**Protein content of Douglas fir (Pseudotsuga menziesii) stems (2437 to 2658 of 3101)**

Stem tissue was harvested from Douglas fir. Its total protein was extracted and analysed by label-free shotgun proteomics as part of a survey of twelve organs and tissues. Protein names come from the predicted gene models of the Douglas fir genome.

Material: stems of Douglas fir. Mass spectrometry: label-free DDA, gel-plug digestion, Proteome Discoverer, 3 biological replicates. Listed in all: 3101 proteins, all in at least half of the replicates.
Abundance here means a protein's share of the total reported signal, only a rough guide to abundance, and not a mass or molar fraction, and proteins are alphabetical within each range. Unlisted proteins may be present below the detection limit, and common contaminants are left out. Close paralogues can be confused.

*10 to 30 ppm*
id	protein
PSME_00000013-RA	G-type lectin S-receptor-like serine/threonine-protein kinase At1g34300
PSME_00000034-RA	Plasma membrane
PSME_00000094-RA	DNA replication licensing factor MCM2
PSME_00000323-RA	
PSME_00000402-RA	protease Do-like 5, chloroplastic
PSME_00000426-RA	ribosome biogenesis protein NSA1
PSME_00000494-RA	probable aminotransferase TAT2 isoform X2
PSME_00000627-RA	lysosomal alpha-mannosidase-like isoform 1
PSME_00000641-RA	Uncharacterized protein L484_007981
PSME_00000872-RA	mitochondrial fission 1 protein A
PSME_00001420-RA	tryptophan--tRNA ligase, cytoplasmic
PSME_00001769-RA	probable phenylalanine--tRNA ligase alpha subunit isoform X1
PSME_00001915-RA	thiol protease aleurain-like
PSME_00001960-RA	CTP synthase-like isoform X2
PSME_00002049-RA	E3 ubiquitin-protein ligase RGLG1-like
PSME_00002246-RA	reticuline oxidase
PSME_00002298-RA	GDSL esterase/lipase CPRD49
PSME_00002354-RA	ubiquitin carboxyl-terminal hydrolase 12 isoform X2
PSME_00002578-RA	protein transport protein Sec24-like At3g07100
PSME_00002595-RA	3-methyl-2-oxobutanoate hydroxymethyltransferase 1, mitochondrial-like
PSME_00003123-RA	glucose and ribitol dehydrogenase homolog 1-like precursor
PSME_00003233-RA	pheophytinase, chloroplastic
PSME_00003251-RA	large subunit GTPase 1 homolog
PSME_00003289-RA	CCR4-NOT transcription complex subunit 1-like
PSME_00003381-RA	senescence/dehydration-associated protein
PSME_00003697-RA	replication protein A 32 kDa subunit A
PSME_00003876-RA	spermidine synthase 1
PSME_00003922-RA	serine carboxypeptidase 1
PSME_00003939-RA	prolycopene isomerase, chloroplastic
PSME_00004131-RA	pentatricopeptide repeat-containing protein At1g02060, chloroplastic
PSME_00004525-RA	LOW QUALITY PROTEIN: protein FAM184A
PSME_00004672-RA	brefeldin A-inhibited guanine nucleotide-exchange protein 5 isoform X2
PSME_00004725-RA	beta-fructofuranosidase, insoluble isoenzyme CWINV1 isoform X1
PSME_00004761-RA	salicylate carboxymethyltransferase
PSME_00005055-RA	17.1 kDa class II heat shock protein
PSME_00005111-RA	peroxidase 5
PSME_00005378-RA	vacuolar protein sorting-associated protein 35B
PSME_00005856-RA	60S ribosomal protein L8
PSME_00005897-RA	eukaryotic translation initiation factor 3 subunit J-like isoform X2
PSME_00005904-RA	GRF1-interacting factor 1-like isoform X1
PSME_00006060-RA	nudix hydrolase 19, chloroplastic
PSME_00006885-RA	bifunctional dihydroflavonol 4-reductase/flavanone 4-reductase
PSME_00006921-RA	N-alpha-acetyltransferase 16, NatA auxiliary subunit-like
PSME_00007346-RA	DNA-directed RNA polymerase II subunit RPB2
PSME_00008057-RA	zeta-carotene desaturase, chloroplastic/chromoplastic
PSME_00008309-RA	fk506 binding protein, putative
PSME_00008322-RA	probable pectinesterase/pectinesterase inhibitor 51
PSME_00008578-RA	aldose reductase
PSME_00008869-RA	linoleate 9S-lipoxygenase 5, chloroplastic-like
PSME_00009861-RA	31 kDa ribonucleoprotein, chloroplastic
PSME_00009912-RA	leucoanthocyanidin dioxygenase
PSME_00009929-RA	protein pleiotropic regulatory locus 1
PSME_00010325-RA	probable 3-hydroxyacyl-CoA dehydrogenase F54C8.1
PSME_00010402-RA	serine carboxypeptidase-like 42
PSME_00010578-RA	clustered mitochondria protein homolog isoform X1
PSME_00010581-RA	nardilysin
PSME_00010825-RA	methylcrotonoyl-CoA carboxylase beta chain, mitochondrial
PSME_00011086-RA	60S ribosomal protein L7a
PSME_00011219-RA	Interactor of constitutive active ROPs 2
PSME_00011256-RA	Chaperone binding,ATPase activators
PSME_00011762-RA	cation diffusion facilitator family transporter
PSME_00011959-RA	ER membrane protein complex subunit 4
PSME_00012373-RA	putative methyltransferase DDB_G0268948
PSME_00012888-RA	COP9 signalosome complex subunit 1
PSME_00013340-RA	serine/threonine-protein kinase HT1
PSME_00013998-RA	protein transport protein Sec24-like At4g32640 isoform X2
PSME_00014297-RA	topless-related protein 1 isoform X1
PSME_00014522-RA	glutathione S-transferase U17-like isoform X2
PSME_00014932-RA	caffeoylshikimate esterase
PSME_00015000-RA	villin-3
PSME_00015016-RA	nuclear valosin-containing protein-like isoform X1
PSME_00015181-RA	glutamate synthase 1
PSME_00015395-RA	Coatomer subunit beta-1
PSME_00015539-RA	probable N-acetyl-gamma-glutamyl-phosphate reductase, chloroplastic
PSME_00015665-RA	IAA-amino acid hydrolase ILR1-like 5 isoform X1
PSME_00015702-RA	probable trans-2-enoyl-CoA reductase, mitochondrial
PSME_00016192-RA	DNA-damage-repair/toleration protein DRT111, chloroplastic
PSME_00016293-RA	deSI-like protein At4g17486
PSME_00016393-RA	ribosome maturation protein SBDS
PSME_00016489-RA	
PSME_00016664-RA	WD repeat-containing protein 48
PSME_00017058-RA	Uncharacterized protein isoform 2
PSME_00017472-RA	large proline-rich protein BAG6-like
PSME_00017488-RA	beta-galactosidase-like
PSME_00017572-RA	splicing factor U2af large subunit A isoform X3
PSME_00017953-RA	probable linoleate 9S-lipoxygenase 5 isoform X1
PSME_00018097-RA	ankyrin repeat domain-containing protein 2
PSME_00018556-RA	(DL)-glycerol-3-phosphatase 2 isoform X1
PSME_00018611-RA	splicing factor U2AF-associated protein 2 isoform X1
PSME_00018648-RA	thioredoxin reductase NTRB-like
PSME_00018905-RA	jasmonate O-methyltransferase-like
PSME_00019330-RA	reticulon-like protein B1
PSME_00019346-RA	aconitate hydratase, cytoplasmic
PSME_00019499-RA	acetylglutamate kinase, chloroplastic-like
PSME_00019531-RA	LOW QUALITY PROTEIN: probable alkaline/neutral invertase D
PSME_00020014-RA	vacuolar protein sorting-associated protein 20 homolog 2-like
PSME_00020924-RA	probable cytosolic iron-sulfur protein assembly protein CIAO1 homolog isoform X2
PSME_00021084-RA	cysteine proteinase RD21a-like
PSME_00021543-RA	serine carboxypeptidase 1
PSME_00022125-RA	12-oxophytodienoate reductase 2-like isoform X1
PSME_00022365-RA	dehydroascorbate reductase family protein
PSME_00022759-RA	quinone oxidoreductase-like protein 2 homolog
PSME_00022814-RA	indole-3-glycerol phosphate synthase, chloroplastic
PSME_00022970-RA	superkiller viralicidic activity 2-like 2
PSME_00023326-RA	serine carboxypeptidase-like 45
PSME_00023597-RA	U-box domain-containing protein 30
PSME_00023616-RA	tubulin gamma-1 chain
PSME_00023645-RA	SUMO-activating enzyme subunit 2
PSME_00023683-RA	importin subunit beta-1
PSME_00023714-RA	knob-associated histidine-rich protein-like
PSME_00024357-RA	protein arginine N-methyltransferase PRMT10
PSME_00025512-RA	cell division control protein 48 homolog D
PSME_00025607-RA	calcium-transporting ATPase 4, endoplasmic reticulum-type
PSME_00025634-RA	DNA ligase 1
PSME_00026146-RA	4-coumarate--CoA ligase-like 7
PSME_00026147-RA	4-coumarate--CoA ligase-like 7
PSME_00026191-RA	uninformative
PSME_00026250-RA	Lipid transfer protein
PSME_00026527-RA	katanin p60 ATPase-containing subunit A1
PSME_00026748-RA	Multimeric translocon complex in the outer envelope membrane 132
PSME_00027244-RA	small heat shock protein, chloroplastic
PSME_00027585-RA	peroxisomal primary amine oxidase
PSME_00028854-RA	not_annotated
PSME_00029135-RA	probable linoleate 9S-lipoxygenase 5-like
PSME_00029203-RA	ABC transporter I family member 20 isoform X1
PSME_00029234-RA	pyruvate decarboxylase 2
PSME_00029245-RA	zeaxanthin epoxidase, chloroplastic-like isoform X1
PSME_00029325-RA	strictosidine synthase 1-like
PSME_00029548-RA	isoamylase-type starch debranching enzyme
PSME_00029555-RA	folic acid synthesis protein fol1-like isoform X3
PSME_00029757-RA	GDSL esterase/lipase At4g01130-like
PSME_00030152-RA	beta-glucosidase 12-like
PSME_00030188-RA	probable ribokinase
PSME_00030246-RA	intron-binding protein aquarius isoform X1
PSME_00030537-RA	UPF0051 protein ABCI8, chloroplastic
PSME_00030715-RA	developmentally-regulated G-protein 2
PSME_00030982-RA	probable acyl-CoA dehydrogenase IBR3
PSME_00031238-RA	alkaline/neutral invertase CINV2
PSME_00031685-RA	brefeldin A-inhibited guanine nucleotide-exchange protein 2
PSME_00031690-RA	transcription factor BTF3 homolog 4-like isoform X1
PSME_00031767-RA	Zinc finger and BTB domain-containing protein 11 isoform 2, partial
PSME_00032134-RA	probable prolyl 4-hydroxylase 6
PSME_00032667-RA	histone acetyltransferase type B catalytic subunit
PSME_00032975-RA	putative quinone-oxidoreductase homolog, chloroplastic
PSME_00033902-RA	short-chain dehydrogenase reductase 2a
PSME_00034549-RA	nicastrin
PSME_00034626-RA	probable methyltransferase PMT17 isoform X1
PSME_00035355-RA	multiple organellar RNA editing factor 2, chloroplastic-like
PSME_00035361-RA	late embryogenesis abundant protein EMB564-like
PSME_00035774-RA	probable nucleoredoxin 1
PSME_00035873-RA	linoleate 13S-lipoxygenase 3-1, chloroplastic-like
PSME_00035961-RA	serine/arginine-rich splicing factor RS41 isoform X2
PSME_00036239-RA	high mobility group B protein 1-like
PSME_00036627-RA	transcription elongation factor s-II, putative
PSME_00036887-RA	ATP synthase CF1 beta chain (chloroplast)
PSME_00037003-RA	leucoanthocyanidin dioxygenase
PSME_00037499-RA	37S ribosomal protein S9, mitochondrial
PSME_00037713-RA	40S ribosomal protein S15-like
PSME_00037977-RA	heat shock 22 kDa protein, mitochondrial isoform X1
PSME_00038346-RA	leukotriene A-4 hydrolase homolog
PSME_00039051-RA	dirigent protein 11-like
PSME_00039391-RA	lipase-like PAD4
PSME_00039623-RA	ribulose-1,5 bisphosphate carboxylase/oxygenase large subunit N-methyltransferase, chloroplastic
PSME_00040104-RA	caleosin isoform X1
PSME_00040139-RA	SEC12-like protein 1
PSME_00040415-RA	ATP-dependent RNA helicase-like protein DB10
PSME_00040673-RA	Uncharacterized protein isoform 1
PSME_00041841-RA	(R,S)-reticuline 7-O-methyltransferase-like
PSME_00041933-RA	probable bifunctional riboflavin biosynthesis protein RIBA 1, chloroplastic
PSME_00042093-RA	short-chain dehydrogenase reductase 2a-like
PSME_00042198-RA	protein BOBBER 1
PSME_00042490-RA	Mechanosensitive ion channel protein isoform 3
PSME_00042511-RA	Thioredoxin
PSME_00042689-RA	bifunctional dihydroflavonol 4-reductase/flavanone 4-reductase
PSME_00043024-RA	isoflavone reductase-like protein
PSME_00043085-RA	pathogenesis-related protein 5-like
PSME_00043581-RA	GDSL esterase/lipase At4g28780-like
PSME_00044298-RA	peroxidase 5
PSME_00044304-RA	chlorophyll a-b binding protein, chloroplastic
PSME_00044440-RA	endoglucanase 9
PSME_00044806-RA	thioredoxin X, chloroplastic
PSME_00044862-RA	phosphoenolpyruvate carboxylase 4-like
PSME_00045246-RA	glycogen phosphorylase 1
PSME_00045898-RA	BAH and coiled-coil domain-containing protein 1-like
PSME_00046314-RA	50S ribosomal protein L18, chloroplast precursor, putative
PSME_00047311-RA	GDSL esterase/lipase At1g28570-like isoform X3
PSME_00047366-RA	maturation protein PM3
PSME_00047374-RA	Putative arsenical pump-driving ATPase
PSME_00047454-RA	peroxidase A2-like
PSME_00047600-RA	glucan endo-1,3-beta-glucosidase 3 isoform X2
PSME_00047615-RA	phosphopantothenate--cysteine ligase 2
PSME_00047690-RA	ubiquitin-conjugating enzyme E2 variant 1C isoform X2
PSME_00047769-RA	glyoxylate/succinic semialdehyde reductase 1
PSME_00048026-RA	protease Do-like 1, chloroplastic isoform X1
PSME_00048358-RA	N-carbamoylputrescine amidase
PSME_00048649-RA	heterogeneous nuclear ribonucleoprotein 1
PSME_00048684-RA	Phosphatase yidA, putative
PSME_00049467-RA	non-specific phospholipase C1
PSME_00049835-RA	uninformative
PSME_00049901-RA	shikimate O-hydroxycinnamoyltransferase-like
PSME_00051409-RA	naringenin,2-oxoglutarate 3-dioxygenase-like
PSME_00051690-RA	60S ribosomal protein L15-1
PSME_00051893-RA	L-lactate dehydrogenase A-like
PSME_00052481-RA	scopoletin glucosyltransferase
PSME_00052811-RA	not_annotated
PSME_00053050-RA	translation initiation factor eIF-2B subunit epsilon
PSME_00053056-RA	neurofilament heavy polypeptide-like
PSME_00053276-RA	heterogeneous nuclear ribonucleoprotein 1-like
PSME_00053391-RA	Nitroreductase family protein isoform 1
PSME_00053760-RA	thebaine 6-O-demethylase
PSME_00054209-RA	feruloyl CoA ortho-hydroxylase 2-like
PSME_00054246-RA	protein fluG isoform X2
PSME_00054504-RA	Heterodimeric geranylgeranyl pyrophosphate synthase small subunit
PSME_00054889-RA	alcohol dehydrogenase
PSME_00055141-RA	heat shock 22 kDa protein, mitochondrial isoform X1
PSME_00055258-RA	kinesin light chain, putative
PSME_00055559-RA	3-oxo-Delta(4,5)-steroid 5-beta-reductase
PSME_00055631-RA	putative germin-like protein 2-1
PSME_00055770-RA	leucine-rich repeat extensin-like protein 4
PSME_00055856-RA	thioredoxin reductase 1
PSME_00056101-RA	mitochondrial import inner membrane translocase subunit TIM17-2-like
PSME_00056127-RA	acetyl-CoA carboxylase beta subunit (chloroplast)